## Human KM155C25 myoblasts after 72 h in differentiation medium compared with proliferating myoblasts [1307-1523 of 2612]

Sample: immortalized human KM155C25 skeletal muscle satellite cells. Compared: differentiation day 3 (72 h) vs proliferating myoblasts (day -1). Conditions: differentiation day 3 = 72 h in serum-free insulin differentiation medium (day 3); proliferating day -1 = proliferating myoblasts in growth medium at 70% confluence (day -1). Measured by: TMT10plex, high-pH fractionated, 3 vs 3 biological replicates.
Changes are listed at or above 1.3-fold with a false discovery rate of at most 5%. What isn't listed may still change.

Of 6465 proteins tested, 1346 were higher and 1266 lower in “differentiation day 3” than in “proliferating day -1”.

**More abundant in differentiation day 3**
  FYTTD1 UAP56-interacting factor [Q96QD9] [1.5-fold, 3/3 agree, q=9e-05]
  STK3 Serine/threonine-protein kinase 3 [Q13188] [1.5-fold, 3/3 agree, q=8e-05]
  THYN1 Thymocyte nuclear protein 1 [Q9P016] [1.5-fold, 3/3 agree, q=8e-05]
  FXR1 RNA-binding protein FXR1 [P51114] [1.5-fold, 3/3 agree, q=8e-05]
  HSD17B12 Very-long-chain 3-oxoacyl-CoA reductase [Q53GQ0] [1.5-fold, 3/3 agree, q=8e-05]
  MTFR1L Mitochondrial fission regulator 1-like [Q9H019] [1.5-fold, 3/3 agree, q=8e-05]
  GFER FAD-linked sulfhydryl oxidase ALR [P55789] [1.5-fold, 3/3 agree, q=0.008]
  TOM1L2 TOM1-like protein 2 [Q6ZVM7] [1.5-fold, 3/3 agree, q=0.0001]
  NEXN Nexilin [Q0ZGT2] [1.5-fold, 3/3 agree, q=8e-05]
  AKR1B1 Aldo-keto reductase family 1 member B1 [P15121] [1.5-fold, 3/3 agree, q=0.0001]
  HEXA Beta-hexosaminidase subunit alpha [P06865] [1.5-fold, 3/3 agree, q=7e-05]
  VDAC3 Non-selective voltage-gated ion channel VDAC3 [Q9Y277] [1.5-fold, 3/3 agree, q=7e-05]
  SYNJ2BP Synaptojanin-2-binding protein [P57105] [1.5-fold, 3/3 agree, q=0.006]
  SLC30A9 Proton-coupled zinc antiporter SLC30A9, mitochondrial [Q6PML9] [1.5-fold, 3/3 agree, q=0.0002]
  HTATSF1 17S U2 SnRNP complex component HTATSF1 [O43719] [1.5-fold, 3/3 agree, q=0.0002]
  LONP1 Lon protease homolog, mitochondrial [P36776] [1.5-fold, 3/3 agree, q=8e-05]
  CRTC1 CREB-regulated transcription coactivator 1 [Q6UUV9] [1.5-fold, 3/3 agree, q=0.0003]
  KLF5 Krueppel-like factor 5 [Q13887] [1.5-fold, 3/3 agree, q=6e-05]
  LMNA Prelamin-A/C [P02545] [1.5-fold, 3/3 agree, q=8e-05]
  TMEM109 Voltage-gated monoatomic cation channel TMEM109 [Q9BVC6] [1.5-fold, 3/3 agree, q=0.002]
  MICU1 Calcium uptake protein 1, mitochondrial [Q9BPX6] [1.5-fold, 3/3 agree, q=9e-05]
  POLG DNA polymerase subunit gamma-1 [P54098] [1.5-fold, 3/3 agree, q=0.0001]
  TMEM9 Proton-transporting V-type ATPase complex assembly regulator TMEM9 [Q9P0T7] [1.5-fold, 3/3 agree, q=8e-05]
  PDLIM4 PDZ and LIM domain protein 4 [P50479] [1.5-fold, 3/3 agree, q=8e-05]
  ACAD9 Complex I assembly factor ACAD9, mitochondrial [Q9H845] [1.5-fold, 3/3 agree, q=8e-05]
  GPC6 Glypican-6 [Q9Y625] [1.5-fold, 3/3 agree, q=0.002]
  FHL1 Four and a half LIM domains protein 1 [Q13642] [1.5-fold, 3/3 agree, q=0.0007]
  NDUFV2 NADH dehydrogenase [ubiquinone] flavoprotein 2, mitochondrial [P19404] [1.5-fold, 3/3 agree, q=8e-05]
  PCYT2 Ethanolamine-phosphate cytidylyltransferase [Q99447] [1.5-fold, 3/3 agree, q=8e-05]
  TMEM205 Transmembrane protein 205 [Q6UW68] [1.5-fold, 3/3 agree, q=7e-05]
  TCEAL7 Transcription elongation factor A protein-like 7 [Q9BRU2] [1.5-fold, 3/3 agree, q=0.008]
  VPS36 Vacuolar protein-sorting-associated protein 36 [Q86VN1] [1.5-fold, 3/3 agree, q=8e-05]
  KLC2 Kinesin light chain 2 [Q9H0B6] [1.5-fold, 3/3 agree, q=0.0001]
  SLC26A6 Solute carrier family 26 member 6 [Q9BXS9] [1.5-fold, 3/3 agree, q=0.0002]
  ARHGEF6 Rho guanine nucleotide exchange factor 6 [Q15052] [1.5-fold, 3/3 agree, q=8e-05]
  GTPBP3 5-taurinomethyluridine-[tRNA] synthase subunit GTPB3, mitochondrial [Q969Y2] [1.5-fold, 3/3 agree, q=0.003]
  PDPR Pyruvate dehydrogenase phosphatase regulatory subunit, mitochondrial [Q8NCN5] [1.5-fold, 3/3 agree, q=8e-05]
  RNF146 E3 ubiquitin-protein ligase RNF146 [Q9NTX7] [1.5-fold, 3/3 agree, q=0.001]
  MCL1 Induced myeloid leukemia cell differentiation protein Mcl-1 [Q07820] [1.5-fold, 3/3 agree, q=0.001]
  H1-4 Histone H1.4 [P10412] [1.5-fold, 3/3 agree, q=0.0005]
  MTX2 Metaxin-2 [O75431] [1.5-fold, 3/3 agree, q=0.0002]
  NME3 Nucleoside diphosphate kinase 3 [Q13232] [1.5-fold, 3/3 agree, q=0.0009]
  CAV2 Caveolin-2 [P51636] [1.5-fold, 3/3 agree, q=0.0007]
  SCRN3 Secernin-3 [Q0VDG4] [1.5-fold, 3/3 agree, q=9e-05]
  NCDN Neurochondrin [Q9UBB6] [1.5-fold, 3/3 agree, q=9e-05]
  CPEB4 Cytoplasmic polyadenylation element-binding protein 4 [Q17RY0] [1.5-fold, 3/3 agree, q=0.0002]
  NNT NAD(P) transhydrogenase, mitochondrial [Q13423] [1.5-fold, 3/3 agree, q=9e-05]
  DAPK1 Death-associated protein kinase 1 [P53355] [1.5-fold, 3/3 agree, q=0.0001]
  ATP5PD ATP synthase peripheral stalk subunit d, mitochondrial [O75947] [1.5-fold, 3/3 agree, q=9e-05]
  STX17 Syntaxin-17 [P56962] [1.5-fold, 3/3 agree, q=0.002]
  WFS1 Wolframin [O76024] [1.5-fold, 3/3 agree, q=0.0001]
  CCDC127 Coiled-coil domain-containing protein 127 [Q96BQ5] [1.5-fold, 3/3 agree, q=0.0002]
  OLA1 Obg-like ATPase 1 [Q9NTK5] [1.5-fold, 3/3 agree, q=9e-05]
  UQCRC2 Cytochrome b-c1 complex subunit 2, mitochondrial [P22695] [1.5-fold, 3/3 agree, q=9e-05]
  GUK1 Guanylate kinase [Q16774] [1.5-fold, 3/3 agree, q=8e-05]
  PARS2 Probable proline--tRNA ligase, mitochondrial [Q7L3T8] [1.5-fold, 3/3 agree, q=0.0002]
  MVK Mevalonate kinase [Q03426] [1.5-fold, 3/3 agree, q=0.001]
  GCSH Glycine cleavage system H protein, mitochondrial [P23434] [1.5-fold, 3/3 agree, q=0.0001]
  NIPSNAP2 Protein NipSnap homolog 2 [O75323] [1.5-fold, 3/3 agree, q=9e-05]
  COQ8B Atypical kinase COQ8B, mitochondrial [Q96D53] [1.5-fold, 3/3 agree, q=9e-05]
  OSBP Oxysterol-binding protein 1 [P22059] [1.5-fold, 3/3 agree, q=9e-05]
  SCAMP2 Secretory carrier-associated membrane protein 2 [O15127] [1.5-fold, 3/3 agree, q=0.001]
  ATP6AP1 V-type proton ATPase subunit S1 [Q15904] [1.5-fold, 3/3 agree, q=0.001]
  POMGNT2 Protein O-linked-mannose beta-1,4-N-acetylglucosaminyltransferase 2 [Q8NAT1] [1.5-fold, 3/3 agree, q=0.0003]
  JAM3 Junctional adhesion molecule C [Q9BX67] [1.5-fold, 3/3 agree, q=9e-05]
  GAMT Guanidinoacetate N-methyltransferase [Q14353] [1.5-fold, 3/3 agree, q=9e-05]
  LGALS3BP Galectin-3-binding protein [Q08380] [1.5-fold, 3/3 agree, q=0.0003]
  RPS6KA3 Ribosomal protein S6 kinase alpha-3 [P51812] [1.5-fold, 3/3 agree, q=9e-05]
  IRGQ Immunity-related GTPase family Q protein [Q8WZA9] [1.5-fold, 3/3 agree, q=9e-05]
  NDUFA2 NADH dehydrogenase [ubiquinone] 1 alpha subcomplex subunit 2 [O43678] [1.5-fold, 3/3 agree, q=9e-05]
  ATP5F1B ATP synthase F(1) complex subunit beta, mitochondrial [P06576] [1.5-fold, 3/3 agree, q=9e-05]
  ECHS1 Enoyl-CoA hydratase, mitochondrial [P30084] [1.5-fold, 3/3 agree, q=9e-05]
  SORT1 Sortilin [Q99523] [1.5-fold, 3/3 agree, q=0.0005]
  DOK7 Protein Dok-7 [Q18PE1] [1.5-fold, 3/3 agree, q=0.0002]
  LSM14A Protein LSM14 homolog A [Q8ND56] [1.5-fold, 3/3 agree, q=9e-05]
  HADHB Trifunctional enzyme subunit beta, mitochondrial [P55084] [1.5-fold, 3/3 agree, q=9e-05]
  RNF11 RING finger protein 11 [Q9Y3C5] [1.5-fold, 3/3 agree, q=9e-05]
  HNRNPH2 Heterogeneous nuclear ribonucleoprotein H2 [P55795] [1.5-fold, 3/3 agree, q=0.0005]
  RBMXL1 RNA binding motif protein, X-linked-like-1 [Q96E39] [1.5-fold, 3/3 agree, q=0.0001]
  TOMM5 Mitochondrial import receptor subunit TOM5 homolog [Q8N4H5] [1.5-fold, 3/3 agree, q=0.0003]
  LDLR Low-density lipoprotein receptor [P01130] [1.5-fold, 3/3 agree, q=0.002]
  NEDD4L E3 ubiquitin-protein ligase NEDD4-like [Q96PU5] [1.5-fold, 3/3 agree, q=9e-05]
  MAMDC2 MAM domain-containing protein 2 [Q7Z304] [1.5-fold, 3/3 agree, q=0.0001]
  MDN1 Midasin [Q9NU22] [1.5-fold, 3/3 agree, q=9e-05]
  WDR5 WD repeat-containing protein 5 [P61964] [1.5-fold, 3/3 agree, q=9e-05]
  STAT1 Signal transducer and activator of transcription 1-alpha/beta [P42224] [1.5-fold, 3/3 agree, q=9e-05]
  DBI Acyl-CoA-binding protein [P07108] [1.5-fold, 3/3 agree, q=9e-05]
  NARS2 Asparaginyl-tRNA synthetase [Q96I59] [1.5-fold, 3/3 agree, q=0.0001]
  WASF1 Actin-binding protein WASF1 [Q92558] [1.5-fold, 3/3 agree, q=0.001]
  PTGES2 Prostaglandin E synthase 2 [Q9H7Z7] [1.5-fold, 3/3 agree, q=9e-05]
  PTDSS2 Phosphatidylserine synthase 2 [Q9BVG9] [1.5-fold, 3/3 agree, q=0.0003]
  STAT2 Signal transducer and activator of transcription 2 [P52630] [1.5-fold, 3/3 agree, q=9e-05]
  MRPS33 Small ribosomal subunit protein mS33 [Q9Y291] [1.5-fold, 3/3 agree, q=9e-05]
  P4HA2 Prolyl 4-hydroxylase subunit alpha-2 [O15460] [1.5-fold, 3/3 agree, q=9e-05]
  MAN2C1 Alpha-mannosidase 2C1 [Q9NTJ4] [1.5-fold, 3/3 agree, q=9e-05]
  HLA-B HLA class I histocompatibility antigen, B alpha chain [P01889] [1.5-fold, 3/3 agree, q=0.0007]
  DLD Dihydrolipoyl dehydrogenase, mitochondrial [P09622] [1.5-fold, 3/3 agree, q=9e-05]
  MYEF2 Myelin expression factor 2 [Q9P2K5] [1.5-fold, 3/3 agree, q=0.0002]
  NAXD ATP-dependent (S)-NAD(P)H-hydrate dehydratase [Q8IW45] [1.5-fold, 3/3 agree, q=9e-05]
  HSPA2 Heat shock-related 70 kDa protein 2 [P54652] [1.5-fold, 3/3 agree, q=9e-05]
  NADK2 NAD kinase 2, mitochondrial [Q4G0N4] [1.5-fold, 3/3 agree, q=9e-05]
  FDFT1 Squalene synthase [P37268] [1.5-fold, 3/3 agree, q=9e-05]
  ANKRD10 Ankyrin repeat domain-containing protein 10 [Q9NXR5] [1.5-fold, 3/3 agree, q=0.002]
  AHCYL2 Adenosylhomocysteinase 3 [Q96HN2] [1.5-fold, 3/3 agree, q=0.0001]
  CAB39 Calcium-binding protein 39 [Q9Y376] [1.5-fold, 3/3 agree, q=0.0003]
  PCDHB14 Protocadherin beta-14 [Q9Y5E9] [1.5-fold, 3/3 agree, q=0.002]
  TBCEL Tubulin-specific chaperone cofactor E-like protein [Q5QJ74] [1.5-fold, 3/3 agree, q=0.0003]
  KDELR1 ER lumen protein-retaining receptor 1 [P24390] [1.5-fold, 3/3 agree, q=0.0003]
  EPB41L1 Band 4.1-like protein 1 [Q9H4G0] [1.5-fold, 3/3 agree, q=0.0003]

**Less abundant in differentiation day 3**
  KEAP1 Kelch-like ECH-associated protein 1 [Q14145] [1.5-fold, 3/3 agree, q=8e-05]
  NUMB Protein numb homolog [P49757] [1.5-fold, 3/3 agree, q=0.0005]
  SMURF2 E3 ubiquitin-protein ligase SMURF2 [Q9HAU4] [1.5-fold, 3/3 agree, q=8e-05]
  PTPN12 Tyrosine-protein phosphatase non-receptor type 12 [Q05209] [1.5-fold, 3/3 agree, q=0.0003]
  KIFBP KIF-binding protein [Q96EK5] [1.5-fold, 3/3 agree, q=0.0001]
  UBA1 Ubiquitin-like modifier-activating enzyme 1 [P22314] [1.5-fold, 3/3 agree, q=8e-05]
  SEC14L2 SEC14-like protein 2 [O76054] [1.5-fold, 3/3 agree, q=9e-05]
  PGAM1 Phosphoglycerate mutase 1 [P18669] [1.5-fold, 3/3 agree, q=0.0002]
  POC5 Centrosomal protein POC5 [Q8NA72] [1.5-fold, 3/3 agree, q=0.006]
  GANAB Neutral alpha-glucosidase AB [Q14697] [1.5-fold, 3/3 agree, q=0.0002]
  HNRNPA3 Heterogeneous nuclear ribonucleoprotein A3 [P51991] [1.5-fold, 3/3 agree, q=0.002]
  CSTB Cystatin-B [P04080] [1.5-fold, 3/3 agree, q=0.0002]
  FAM91A1 Protein FAM91A1 [Q658Y4] [1.5-fold, 3/3 agree, q=9e-05]
  SHKBP1 SH3KBP1-binding protein 1 [Q8TBC3] [1.5-fold, 3/3 agree, q=0.0002]
  LRPAP1 Alpha-2-macroglobulin receptor-associated protein [P30533] [1.5-fold, 3/3 agree, q=0.0004]
  P3H3 Prolyl 3-hydroxylase 3 [Q8IVL6] [1.5-fold, 3/3 agree, q=8e-05]
  PLPP3 Phospholipid phosphatase 3 [O14495] [1.5-fold, 3/3 agree, q=0.0003]
  SPTLC2 Serine palmitoyltransferase 2 [O15270] [1.5-fold, 3/3 agree, q=8e-05]
  YWHAH 14-3-3 protein eta [Q04917] [1.5-fold, 3/3 agree, q=8e-05]
  GLI3 Transcriptional activator GLI3 [P10071] [1.5-fold, 3/3 agree, q=0.0005]
  ASAP2 Arf-GAP with SH3 domain, ANK repeat and PH domain-containing protein 2 [O43150] [1.5-fold, 3/3 agree, q=8e-05]
  CCT3 T-complex protein 1 subunit gamma [P49368] [1.5-fold, 3/3 agree, q=0.0002]
  C14orf119 Uncharacterized protein C14orf119 [Q9NWQ9] [1.5-fold, 3/3 agree, q=9e-05]
  RPL7 Large ribosomal subunit protein uL30 [P18124] [1.5-fold, 3/3 agree, q=0.0002]
  FOSL2 Fos-related antigen 2 [P15408] [1.5-fold, 3/3 agree, q=0.0004]
  RAB5C Ras-related protein Rab-5C [P51148] [1.5-fold, 3/3 agree, q=0.0008]
  CEP192 Centrosomal protein of 192 kDa [Q8TEP8] [1.5-fold, 3/3 agree, q=0.0001]
  SRSF9 Serine/arginine-rich splicing factor 9 [Q13242] [1.5-fold, 3/3 agree, q=0.0002]
  MINK1 Misshapen-like kinase 1 [Q8N4C8] [1.5-fold, 3/3 agree, q=9e-05]
  PTPRK Receptor-type tyrosine-protein phosphatase kappa [Q15262] [1.5-fold, 3/3 agree, q=8e-05]
  MDC1 Mediator of DNA damage checkpoint protein 1 [Q14676] [1.5-fold, 3/3 agree, q=8e-05]
  PSIP1 PC4 and SFRS1-interacting protein [O75475] [1.5-fold, 3/3 agree, q=0.0001]
  COTL1 Coactosin-like protein [Q14019] [1.5-fold, 3/3 agree, q=9e-05]
  WRAP53 Telomerase Cajal body protein 1 [Q9BUR4] [1.5-fold, 3/3 agree, q=0.0001]
  ERAP2 Endoplasmic reticulum aminopeptidase 2 [Q6P179] [1.5-fold, 3/3 agree, q=0.0001]
  NQO1 NAD(P)H dehydrogenase [quinone] 1 [P15559] [1.5-fold, 3/3 agree, q=0.0006]
  GMPS GMP synthase [glutamine-hydrolyzing] [P49915] [1.5-fold, 3/3 agree, q=0.0001]
  SLC35A4 SLC35A4 upstream open reading frame protein [L0R6Q1] [1.5-fold, 3/3 agree, q=0.001]
  TCHP Trichoplein keratin filament-binding protein [Q9BT92] [1.5-fold, 3/3 agree, q=0.0003]
  ENAH Protein enabled homolog [Q8N8S7] [1.5-fold, 3/3 agree, q=9e-05]
  SH3KBP1 SH3 domain-containing kinase-binding protein 1 [Q96B97] [1.5-fold, 3/3 agree, q=9e-05]
  RALB Ras-related protein Ral-B [P11234] [1.5-fold, 3/3 agree, q=9e-05]
  LAPTM4A Lysosomal-associated transmembrane protein 4A [Q15012] [1.5-fold, 3/3 agree, q=0.004]
  NNMT Nicotinamide N-methyltransferase [P40261] [1.5-fold, 3/3 agree, q=0.0001]
  MAP2K2 Dual specificity mitogen-activated protein kinase kinase 2 [P36507] [1.5-fold, 3/3 agree, q=0.0002]
  SACM1L Phosphatidylinositol-3-phosphatase SAC1 [Q9NTJ5] [1.5-fold, 3/3 agree, q=9e-05]
  DDX39A ATP-dependent RNA helicase DDX39A [O00148] [1.5-fold, 3/3 agree, q=0.0002]
  PARVA Alpha-parvin [Q9NVD7] [1.5-fold, 3/3 agree, q=8e-05]
  COPG1 Coatomer subunit gamma-1 [Q9Y678] [1.5-fold, 3/3 agree, q=9e-05]
  SYAP1 Synapse-associated protein 1 [Q96A49] [1.5-fold, 3/3 agree, q=9e-05]
  MAT2A S-adenosylmethionine synthase isoform type-2 [P31153] [1.5-fold, 3/3 agree, q=9e-05]
  APBB2 Amyloid beta precursor protein binding family B member 2 [Q92870] [1.5-fold, 3/3 agree, q=0.002]
  DOCK4 Dedicator of cytokinesis protein 4 [Q8N1I0] [1.5-fold, 3/3 agree, q=9e-05]
  WBP2 WW domain-binding protein 2 [Q969T9] [1.5-fold, 3/3 agree, q=0.0001]
  EXOSC1 Exosome complex component CSL4 [Q9Y3B2] [1.5-fold, 3/3 agree, q=0.0002]
  FHIP2A FHF complex subunit HOOK interacting protein 2A [Q5W0V3] [1.5-fold, 3/3 agree, q=9e-05]
  KLHL9 Kelch-like protein 9 [Q9P2J3] [1.5-fold, 3/3 agree, q=0.004]
  IGF2BP3 Insulin-like growth factor 2 mRNA-binding protein 3 [O00425] [1.5-fold, 3/3 agree, q=9e-05]
  MAP7D3 MAP7 domain-containing protein 3 [Q8IWC1] [1.5-fold, 3/3 agree, q=0.0005]
  SLC2A1 Solute carrier family 2, facilitated glucose transporter member 1 [P11166] [1.5-fold, 3/3 agree, q=0.0003]
  GOLIM4 Golgi integral membrane protein 4 [O00461] [1.5-fold, 3/3 agree, q=9e-05]
  PAG1 Phosphoprotein associated with glycosphingolipid-enriched microdomains 1 [Q9NWQ8] [1.5-fold, 3/3 agree, q=9e-05]
  RAB7A Ras-related protein Rab-7a [P51149] [1.5-fold, 3/3 agree, q=0.0002]
  PLOD3 Multifunctional procollagen lysine hydroxylase and glycosyltransferase LH3 [O60568] [1.5-fold, 3/3 agree, q=9e-05]
  ALDH1A1 Aldehyde dehydrogenase 1A1 [P00352] [1.5-fold, 3/3 agree, q=0.0001]
  NCBP2 Nuclear cap-binding protein subunit 2 [P52298] [1.5-fold, 3/3 agree, q=0.0004]
  NSMCE2 E3 SUMO-protein ligase NSE2 [Q96MF7] [1.5-fold, 3/3 agree, q=0.0002]
  NCS1 Neuronal calcium sensor 1 [P62166] [1.5-fold, 3/3 agree, q=9e-05]
  ZFAND2B AN1-type zinc finger protein 2B [Q8WV99] [1.5-fold, 3/3 agree, q=0.0004]
  PSME3 Proteasome activator complex subunit 3 [P61289] [1.5-fold, 3/3 agree, q=9e-05]
  HEBP1 Heme-binding protein 1 [Q9NRV9] [1.5-fold, 3/3 agree, q=0.0003]
  MSRB3 Methionine-R-sulfoxide reductase B3 [Q8IXL7] [1.5-fold, 3/3 agree, q=0.0001]
  SDCBP Syntenin-1 [O00560] [1.5-fold, 3/3 agree, q=0.0001]
  USP7 Ubiquitin carboxyl-terminal hydrolase 7 [Q93009] [1.5-fold, 3/3 agree, q=9e-05]
  HNRNPA2B1 Heterogeneous nuclear ribonucleoproteins A2/B1 [P22626] [1.5-fold, 3/3 agree, q=0.0003]
  CLIP2 CAP-Gly domain-containing linker protein 2 [Q9UDT6] [1.5-fold, 3/3 agree, q=9e-05]
  SAP30BP SAP30-binding protein [Q9UHR5] [1.5-fold, 3/3 agree, q=0.0003]
  CBR1 Carbonyl reductase [NADPH] 1 [P16152] [1.5-fold, 3/3 agree, q=0.0003]
  DHDDS Dehydrodolichyl diphosphate synthase complex subunit DHDDS [Q86SQ9] [1.5-fold, 3/3 agree, q=9e-05]
  TTF2 Transcription termination factor 2 [Q9UNY4] [1.5-fold, 3/3 agree, q=0.0005]
  AHNAK Neuroblast differentiation-associated protein AHNAK [Q09666] [1.5-fold, 3/3 agree, q=0.0001]
  EBF3 Transcription factor COE3 [Q9H4W6] [1.5-fold, 3/3 agree, q=0.0009]
  STC2 Stanniocalcin-2 [O76061] [1.5-fold, 3/3 agree, q=0.0001]
  H4C1 Histone H4 [P62805] [1.5-fold, 3/3 agree, q=0.003]
  MMP14 Matrix metalloproteinase-14 [P50281] [1.5-fold, 3/3 agree, q=0.0002]
  ARID1A AT-rich interactive domain-containing protein 1A [O14497] [1.5-fold, 3/3 agree, q=0.0001]
  NEK7 Serine/threonine-protein kinase Nek7 [Q8TDX7] [1.5-fold, 3/3 agree, q=0.0007]
  SEC61A1 Protein transport protein Sec61 subunit alpha isoform 1 [P61619] [1.5-fold, 3/3 agree, q=0.0002]
  RPS11 Small ribosomal subunit protein uS17 [P62280] [1.5-fold, 3/3 agree, q=0.0001]
  ZMYND8 MYND-type zinc finger-containing chromatin reader ZMYND8 [Q9ULU4] [1.5-fold, 3/3 agree, q=0.0003]
  PORCN Protein-serine O-palmitoleoyltransferase porcupine [Q9H237] [1.5-fold, 3/3 agree, q=0.0001]
  RPS27L Ribosomal protein eS27-like [Q71UM5] [1.5-fold, 3/3 agree, q=0.0004]
  KCTD9 BTB/POZ domain-containing protein KCTD9 [Q7L273] [1.5-fold, 3/3 agree, q=0.0001]
  DHPS Deoxyhypusine synthase [P49366] [1.5-fold, 3/3 agree, q=0.0001]
  EXOSC8 Exosome complex component RRP43 [Q96B26] [1.5-fold, 3/3 agree, q=0.0001]
  SPATS2 Spermatogenesis-associated serine-rich protein 2 [Q86XZ4] [1.5-fold, 3/3 agree, q=0.0001]
  GEMIN4 Gem-associated protein 4 [P57678] [1.5-fold, 3/3 agree, q=0.0001]
  NDE1 Nuclear distribution protein nudE homolog 1 [Q9NXR1] [1.5-fold, 3/3 agree, q=0.002]
  PMM1 Phosphomannomutase 1 [Q92871] [1.5-fold, 3/3 agree, q=0.0001]
  HMGB1 High mobility group protein B1 [P09429] [1.5-fold, 3/3 agree, q=0.0008]
  IWS1 Protein IWS1 homolog [Q96ST2] [1.5-fold, 3/3 agree, q=0.0002]
  ARPP19 cAMP-regulated phosphoprotein 19 [P56211] [1.5-fold, 3/3 agree, q=0.0001]
  ACTR3 Actin-related protein 3 [P61158] [1.5-fold, 3/3 agree, q=0.0001]
  BICC1 Protein bicaudal C homolog 1 [Q9H694] [1.5-fold, 3/3 agree, q=0.02]
  COPB1 Coatomer subunit beta [P53618] [1.5-fold, 3/3 agree, q=0.0001]
  SEC62 Translocation protein SEC62 [Q99442] [1.5-fold, 3/3 agree, q=0.0004]
  STX12 Syntaxin-12 [Q86Y82] [1.5-fold, 3/3 agree, q=0.0002]
  CMPK1 UMP-CMP kinase [P30085] [1.5-fold, 3/3 agree, q=0.0002]